**Supernumerary limbs, isoform B (slmb) in Drosophila melanogaster**

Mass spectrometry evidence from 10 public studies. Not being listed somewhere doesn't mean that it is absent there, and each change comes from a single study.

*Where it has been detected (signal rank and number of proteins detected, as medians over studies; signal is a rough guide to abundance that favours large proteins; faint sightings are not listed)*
prepupa — rank 2500 of 6900 (1 study)
head — rank 2700 of 5800 (2 studies, 1800 to 3600)
larva — rank 2600 of 5000 (1 study)
testis — rank 3000 of 5700 (1 study)
S2R+ cells — rank 2800 of 4200 (1 study)

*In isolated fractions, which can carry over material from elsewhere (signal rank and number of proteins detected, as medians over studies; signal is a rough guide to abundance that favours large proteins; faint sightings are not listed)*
embryo, nucleus — rank 1000 of 3600 (1 study)

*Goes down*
P. entomophila infection (16 h) vs uninfected [dissected guts of adult male Drosophila melanogaster]: 2.4x (n=5)
P. entomophila infection (16 h) vs uninfected [dissected guts of adult female Drosophila melanogaster]: 1.7x (n=5)
POLγ exonuclease-deficient mtDNA mutator vs tamas wild-type control [whole third instar Drosophila melanogaster larvae]: 2.3x (n=4)

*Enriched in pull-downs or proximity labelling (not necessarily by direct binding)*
detour:GFP pull-down vs GFP alone [anti-GFP pull-downs from Drosophila S2 cells vs anti-GFP pull-downs from Drosophila S2 cells expressing GFP]: 11x (n=3)
MIM-Emerald pull-down vs yw control pull-down [anti-GFP pull-downs from salivary glands of third instar Drosophila melanogaster larvae]: 4.8x (n=4)